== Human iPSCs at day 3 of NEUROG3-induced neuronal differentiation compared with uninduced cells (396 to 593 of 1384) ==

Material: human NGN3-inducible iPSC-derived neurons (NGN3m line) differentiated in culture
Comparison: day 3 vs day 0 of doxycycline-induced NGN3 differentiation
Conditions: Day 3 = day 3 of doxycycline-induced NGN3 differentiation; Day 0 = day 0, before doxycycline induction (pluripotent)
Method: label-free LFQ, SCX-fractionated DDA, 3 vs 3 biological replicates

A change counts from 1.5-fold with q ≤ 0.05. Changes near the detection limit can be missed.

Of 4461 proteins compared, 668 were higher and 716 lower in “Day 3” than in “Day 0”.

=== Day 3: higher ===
Serum paraoxonase/arylesterase 2 (PON2) [Q15165]; 3.1-fold
N-acetyl-D-glucosamine kinase (NAGK) [Q9UJ70]; 3.1-fold
ATPase WRNIP1 (WRNIP1) [Q96S55]; 3.1-fold
Complement decay-accelerating factor (CD55) [P08174]; 3.1-fold
Fascin (FSCN1) [Q16658]; 3.1-fold
Hydroxyacylglutathione hydrolase, mitochondrial (HAGH) [Q16775]; 3-fold
Argininosuccinate synthase (ASS1) [P00966]; 3-fold
Fibronectin type-III domain-containing protein 3A (FNDC3A) [Q9Y2H6]; 3-fold
Clathrin light chain B (CLTB) [P09497]; 3-fold
Myristoylated alanine-rich C-kinase substrate (MARCKS) [P29966]; 3-fold
Protein furry homolog-like (FRYL) [O94915]; 3-fold
Peroxiredoxin-like 2A (PRXL2A) [Q9BRX8]; 2.9-fold
Sorting nexin-18 (SNX18) [Q96RF0]; 2.9-fold
Adenosine 5'-monophosphoramidase HINT2 (HINT2) [Q9BX68]; 2.9-fold
U4/U6.U5 small nuclear ribonucleoprotein 27 kDa protein (SNRNP27) [Q8WVK2]; 2.9-fold
Integrin-linked kinase-associated serine/threonine phosphatase 2C (ILKAP) [Q9H0C8]; 2.9-fold
Annexin A5 (ANXA5) [P08758]; 2.9-fold
NDRG family member 2 (NDRG2) [G3V578]; 2.9-fold
Alpha-soluble NSF attachment protein (NAPA) [P54920]; 2.9-fold
Mitochondrial carrier homolog 2 (MTCH2) [Q9Y6C9]; 2.8-fold
Histone H1.5 (H1-5) [P16401]; 2.8-fold
Protein Hook homolog 3 (HOOK3) [Q86VS8]; 2.8-fold
TATA box-binding protein-like 1 (TBPL1) [P62380]; 2.8-fold
MAGUK p55 subfamily member 7 (MPP7) [Q5T2T1]; 2.8-fold
Serine/arginine-rich splicing factor 3 (SRSF3) [P84103]; 2.7-fold
Laminin subunit beta-1 (LAMB1) [P07942]; 2.7-fold
NAD(P) transhydrogenase, mitochondrial (NNT) [Q13423]; 2.7-fold
Quinone oxidoreductase PIG3 (TP53I3) [Q53FA7]; 2.7-fold
A-kinase anchor protein 8-like (AKAP8L) [Q9ULX6]; 2.7-fold
5'-3' exonuclease PLD3 (PLD3) [Q8IV08]; 2.7-fold
Glutathione S-transferase LANCL1 (LANCL1) [O43813]; 2.7-fold
Heterochromatin protein 1-binding protein 3 (HP1BP3) [Q5SSJ5]; 2.7-fold
Ubiquitin/ISG15-conjugating enzyme E2 L6 (UBE2L6) [O14933]; 2.7-fold
Intermembrane lipid transfer protein VPS13C (VPS13C) [Q709C8]; 2.7-fold
ADP-ribosylation factor-like protein 8A (ARL8A) [Q96BM9]; 2.7-fold
Ribonuclease inhibitor (RNH1) [P13489]; 2.7-fold
Tubulin alpha-4A chain (TUBA4A) [P68366]; 2.7-fold
Thymidylate synthase (TYMS) [P04818]; 2.6-fold
Adenylate kinase isoenzyme 1 (AK1) [P00568]; 2.6-fold
Protein Dr1 (DR1) [Q01658]; 2.6-fold
Adipocyte plasma membrane-associated protein (APMAP) [Q9HDC9]; 2.6-fold
Nucleoredoxin (NXN) [Q6DKJ4]; 2.6-fold
Zinc finger CCHC-type and RNA-binding motif-containing protein 1 (ZCRB1) [Q8TBF4]; 2.6-fold
Histone H3-7 (H3-7) [Q5TEC6]; 2.6-fold
Ephrin type-B receptor 2 (EPHB2) [P29323]; 2.6-fold
Beta-centractin (ACTR1B) [P42025]; 2.6-fold
Chromodomain-helicase-DNA-binding protein 7 (CHD7) [Q9P2D1]; 2.6-fold
Isoaspartyl peptidase/L-asparaginase (ASRGL1) [Q7L266]; 2.6-fold
Acyl carrier protein, mitochondrial (NDUFAB1) [O14561]; 2.6-fold
Thymosin beta-4 (TMSB4X) [P62328]; 2.6-fold
Myosin VA (MYO5A) [G3V394]; 2.6-fold
Cap-specific mRNA (nucleoside-2'-O-)-methyltransferase 1 (CMTR1) [Q8N1G2]; 2.6-fold
Ras-related protein Rab-5B (RAB5B) [P61020]; 2.6-fold
NADH-cytochrome b5 reductase 1 (CYB5R1) [Q9UHQ9]; 2.5-fold
Histone H3.3 (H3-3A/H3-5) [P84243]; 2.5-fold
Saccharopine dehydrogenase-like oxidoreductase (SCCPDH) [Q8NBX0]; 2.5-fold
DNA-directed RNA polymerases I, II, and III subunit RPABC3 (POLR2H) [P52434]; 2.5-fold
Rap1 GTPase-GDP dissociation stimulator 1 (RAP1GDS1) [P52306]; 2.5-fold
3-ketoacyl-CoA thiolase, peroxisomal (ACAA1) [P09110]; 2.5-fold
Medium-chain specific acyl-CoA dehydrogenase, mitochondrial (ACADM) [P11310]; 2.5-fold
Succinate--CoA ligase [ADP/GDP-forming] subunit alpha, mitochondrial (SUCLG1) [P53597]; 2.5-fold
Unconventional myosin-VI (MYO6) [Q9UM54]; 2.5-fold
Rab GDP dissociation inhibitor alpha (GDI1) [P31150]; 2.5-fold
Dehydrogenase/reductase SDR family member 7 (DHRS7) [Q9Y394]; 2.5-fold
Pre-mRNA-splicing factor RBM22 (RBM22) [Q9NW64]; 2.5-fold
Forkhead box protein P4 (FOXP4) [Q8IVH2]; 2.5-fold
Bleomycin hydrolase (BLMH) [Q13867]; 2.4-fold
Lysosome membrane protein 2 (SCARB2) [Q14108]; 2.4-fold
Mitochondrial 2-oxoglutarate/malate carrier protein (SLC25A11) [Q02978]; 2.4-fold
STE20-like serine/threonine-protein kinase (SLK) [Q9H2G2]; 2.4-fold
Histone H1.10 (H1-10) [Q92522]; 2.4-fold
Ubiquitin carboxyl-terminal hydrolase 22 (USP22) [Q9UPT9]; 2.4-fold
Vacuolar protein sorting-associated protein 29 (VPS29) [Q9UBQ0]; 2.4-fold
RNA-binding protein 3 (RBM3) [P98179]; 2.4-fold
Plasma membrane calcium-transporting ATPase 4 (ATP2B4) [P23634]; 2.3-fold
Phosphatidylinositol-3,5-bisphosphate 3-phosphatase MTMR6 (MTMR6) [Q9Y217]; 2.3-fold
Histone H2A type 1-C (H2AC6) [Q93077]; 2.3-fold
Alpha-centractin (ACTR1A) [P61163]; 2.3-fold
UDP-N-acetylhexosamine pyrophosphorylase (UAP1) [Q16222]; 2.3-fold
Vascular endothelial zinc finger 1 (VEZF1) [Q14119]; 2.3-fold
MAP kinase-activated protein kinase 2 (MAPKAPK2) [P49137]; 2.3-fold
Synaptosomal-associated protein 29 (SNAP29) [O95721]; 2.3-fold
Arylsulfatase B (ARSB) [P15848]; 2.3-fold
Pyruvate kinase PKM (PKM) [P14618]; 2.3-fold
PEST proteolytic signal-containing nuclear protein (PCNP) [Q8WW12]; 2.3-fold

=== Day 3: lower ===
Cell division cycle 7-related protein kinase (CDC7) [O00311]; 2.8-fold
Uridine-cytidine kinase 2 (UCK2) [Q9BZX2]; 2.8-fold
Gamma-taxilin (TXLNG) [Q9NUQ3]; 2.7-fold
Pseudouridylate synthase 1 homolog (PUS1) [Q9Y606]; 2.7-fold
Mitochondrial import inner membrane translocase subunit Tim8 B (TIMM8B) [Q9Y5J9]; 2.7-fold
Protein argonaute-2 (AGO2) [Q9UKV8]; 2.7-fold
Rab proteins geranylgeranyltransferase component A 2 (CHML) [P26374]; 2.7-fold
TOM1-like protein 1 (TOM1L1) [O75674]; 2.7-fold
HLA class I histocompatibility antigen, A alpha chain (HLA-A) [P04439]; 2.7-fold
Protein ECT2 (ECT2) [Q9H8V3]; 2.7-fold
Plastin-1 (PLS1) [Q14651]; 2.7-fold
Probable E3 ubiquitin-protein ligase IRF2BPL (IRF2BPL) [Q9H1B7]; 2.7-fold
Stearoyl-CoA desaturase (SCD) [O00767]; 2.7-fold
Amino acid transporter heavy chain SLC3A2 (SLC3A2) [P08195]; 2.6-fold
Pseudouridylate synthase 7 homolog (PUS7) [Q96PZ0]; 2.6-fold
Neutral amino acid transporter B(0) (SLC1A5) [Q15758]; 2.6-fold
Actin, cytoplasmic 2 (ACTG1) [P63261]; 2.6-fold
Armadillo repeat-containing X-linked protein 1 (ARMCX1) [Q9P291]; 2.6-fold
Cyclin-A2 (CCNA2) [P20248]; 2.6-fold
Surfeit locus protein 6 (SURF6) [O75683]; 2.6-fold
Kinesin heavy chain isoform 5A (KIF5A) [Q12840]; 2.6-fold
GrpE protein homolog 2, mitochondrial (GRPEL2) [Q8TAA5]; 2.6-fold
Adenylate kinase 4, mitochondrial (AK4) [P27144]; 2.5-fold
Tricarboxylate transport protein, mitochondrial (SLC25A1) [P53007]; 2.5-fold
tRNA (guanine(26)-N(2))-dimethyltransferase (TRMT1) [Q9NXH9]; 2.5-fold
Telomeric repeat-binding factor 1 (TERF1) [P54274]; 2.5-fold
Signal transducer and activator of transcription 5B (STAT5B/STAT5A) [P51692]; 2.5-fold
PDZ domain-containing protein 11 (PDZD11) [Q5EBL8]; 2.5-fold
Claspin (CLSPN) [Q9HAW4]; 2.5-fold
Developmental pluripotency-associated protein 4 (DPPA4) [Q7L190]; 2.5-fold
Ras-related protein Rab-34 (RAB34) [Q9BZG1]; 2.5-fold
Protein cholesin (CHLSN) [Q9BRJ6]; 2.5-fold
ATPase family AAA domain-containing protein 3B (ATAD3B) [Q5T9A4]; 2.5-fold
Serine/threonine-protein kinase 26 (STK26) [Q9P289]; 2.5-fold
Polyamine-transporting ATPase 13A3 (ATP13A3) [Q9H7F0]; 2.5-fold
Gamma-adducin (ADD3) [Q9UEY8]; 2.5-fold
Hyaluronan mediated motility receptor (HMMR) [O75330]; 2.5-fold
Pleckstrin homology domain-containing family A member 5 (PLEKHA5) [Q9HAU0]; 2.5-fold
Nuclear receptor 2C2-associated protein (NR2C2AP) [Q86WQ0]; 2.5-fold
Tight junction protein 2 (TJP2) [Q9UDY2]; 2.5-fold
Proteasome maturation protein (POMP) [Q9Y244]; 2.4-fold
A-kinase anchor protein 1, mitochondrial (AKAP1) [Q92667]; 2.4-fold
Golgi phosphoprotein 3-like (GOLPH3L) [Q9H4A5]; 2.4-fold
eIF-2-alpha kinase GCN2 (EIF2AK4) [Q9P2K8]; 2.4-fold
Transcription intermediary factor 1-alpha (TRIM24) [O15164]; 2.4-fold
Metal transporter CNNM3 (CNNM3) [Q8NE01]; 2.4-fold
Ephrin type-A receptor 2 (EPHA2) [P29317]; 2.4-fold
Annexin A3 (ANXA3) [P12429]; 2.4-fold
Vinculin (VCL) [P18206]; 2.4-fold
Nuclear ubiquitous casein and cyclin-dependent kinase substrate 1 (NUCKS1) [Q9H1E3]; 2.4-fold
Glutamine and serine-rich protein 1 (QSER1) [Q2KHR3]; 2.4-fold
Transcription factor BTF3 (BTF3) [P20290]; 2.4-fold
Deoxyhypusine hydroxylase (DOHH) [Q9BU89]; 2.4-fold
Ribose-phosphate pyrophosphokinase 2 (PRPS2) [P11908]; 2.4-fold
2-hydroxyacyl-CoA lyase 1 (HACL1) [Q9UJ83]; 2.3-fold
Ubiquitin-conjugating enzyme E2 G1 (UBE2G1) [P62253]; 2.3-fold
Mitochondrial amidoxime-reducing component 1 (MTARC1) [Q5VT66]; 2.3-fold
Calmodulin-regulated spectrin-associated protein 3 (CAMSAP3) [Q9P1Y5]; 2.3-fold
Serine/threonine-protein kinase N1 (PKN1) [Q16512]; 2.3-fold
Probable glutathione peroxidase 8 (GPX8) [Q8TED1]; 2.3-fold
Carboxypeptidase D (CPD) [O75976]; 2.3-fold
Deoxynucleoside triphosphate triphosphohydrolase SAMHD1 (SAMHD1) [Q9Y3Z3]; 2.3-fold
Neurolysin, mitochondrial (NLN) [Q9BYT8]; 2.3-fold
TBC1 domain family member 4 (TBC1D4) [O60343]; 2.3-fold
LisH domain-containing protein ARMC9 (ARMC9) [Q7Z3E5]; 2.3-fold
Inositol-3-phosphate synthase 1 (ISYNA1) [Q9NPH2]; 2.3-fold
H/ACA ribonucleoprotein complex subunit 3 (NOP10) [Q9NPE3]; 2.3-fold
Zinc finger protein 281 (ZNF281) [Q9Y2X9]; 2.3-fold
Poly(rC)-binding protein 3 (PCBP3) [P57721]; 2.3-fold
Dual specificity mitogen-activated protein kinase kinase 6 (MAP2K6) [P52564]; 2.3-fold
Ubiquitin carboxyl-terminal hydrolase 28 (USP28) [Q96RU2]; 2.3-fold
Membrane-associated guanylate kinase, WW and PDZ domain-containing protein 1 (MAGI1) [Q96QZ7]; 2.3-fold
Choline transporter-like protein 2 (SLC44A2) [Q8IWA5]; 2.3-fold
Proteasome adapter and scaffold protein ECM29 (ECPAS) [Q5VYK3]; 2.2-fold
Protein Jade-3 (JADE3) [Q92613]; 2.2-fold
Paxillin (PXN) [P49023]; 2.2-fold
Mitochondrial inner membrane m-AAA protease component paraplegin (SPG7) [Q9UQ90]; 2.2-fold
Pre-rRNA-processing protein TSR1 homolog (TSR1) [Q2NL82]; 2.2-fold
Zinc finger protein 217 (ZNF217) [O75362]; 2.2-fold
Alanine aminotransferase 2 (GPT2) [Q8TD30]; 2.2-fold
Centrosome-associated protein ALMS1 (ALMS1) [Q8TCU4]; 2.2-fold
Soluble lamin-associated protein of 75 kDa (FAM169A) [Q9Y6X4]; 2.2-fold
Partitioning defective 6 homolog beta (PARD6B) [Q9BYG5]; 2.2-fold
Transcriptional coactivator YAP1 (YAP1) [P46937]; 2.2-fold
PDZ and LIM domain protein 7 (PDLIM7) [Q9NR12]; 2.2-fold
Cell division cycle-associated protein 2 (CDCA2) [Q69YH5]; 2.2-fold

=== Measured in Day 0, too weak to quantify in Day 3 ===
Leucine-rich repeat neuronal protein 1 (LRRN1) [Q6UXK5]; 3/3 replicates
SH3 and multiple ankyrin repeat domains protein 2 (SHANK2) [Q9UPX8]; 3/3 replicates
Taperin (TPRN) [Q4KMQ1]; 3/3 replicates
E3 SUMO-protein ligase PIAS2 (PIAS2) [O75928]; 3/3 replicates
Laminin subunit beta-2 (LAMB2) [P55268]; 3/3 replicates
Uncharacterized protein C6orf132 (C6orf132) [Q5T0Z8]; 3/3 replicates
Splicing regulator ARVCF (ARVCF) [O00192]; 3/3 replicates
Methylsterol monooxygenase 1 (MSMO1) [Q15800]; 3/3 replicates
Versican core protein (VCAN) [P13611]; 3/3 replicates
Ubiquitin carboxyl-terminal hydrolase 44 (USP44) [Q9H0E7]; 3/3 replicates
Intron Large complex component GCFC2 (GCFC2) [P16383]; 3/3 replicates
Antiviral innate immune response receptor RIG-I (RIGI) [O95786]; 3/3 replicates
Myc proto-oncogene protein (MYC) [P01106]; 3/3 replicates
Glycoprotein-N-acetylgalactosamine 3-beta-galactosyltransferase 1 (C1GALT1) [Q9NS00]; 3/3 replicates
Glypican-3 (GPC3) [P51654]; 3/3 replicates
Protein Mis18-beta (OIP5) [O43482]; 3/3 replicates
Cell division cycle-associated protein 7 (CDCA7) [Q9BWT1]; 3/3 replicates
Pre-mRNA-splicing factor CWC25 homolog (CWC25) [Q9NXE8]; 3/3 replicates
Extracellular matrix organizing protein FRAS1 (FRAS1) [Q86XX4]; 3/3 replicates
Beta/gamma crystallin domain-containing protein 1 (CRYBG1) [Q9Y4K1]; 3/3 replicates
Kelch repeat and BTB domain-containing protein 8 (KBTBD8) [Q8NFY9]; 3/3 replicates
Mitochondrial tRNA-specific 2-thiouridylase 1 (TRMU) [O75648]; 3/3 replicates
Poly [ADP-ribose] polymerase tankyrase-1 (TNKS) [O95271]; 3/3 replicates
5-taurinomethyluridine-[tRNA] synthase subunit MTO1, mitochondrial (MTO1) [Q9Y2Z2]; 3/3 replicates
Transcriptional-regulating factor 1 (TRERF1) [Q96PN7]; 3/3 replicates
VWFA and cache domain-containing protein 1 (CACHD1) [Q5VU97]; 3/3 replicates
Caspase recruitment domain-containing protein 11 (CARD11) [Q9BXL7]; 3/3 replicates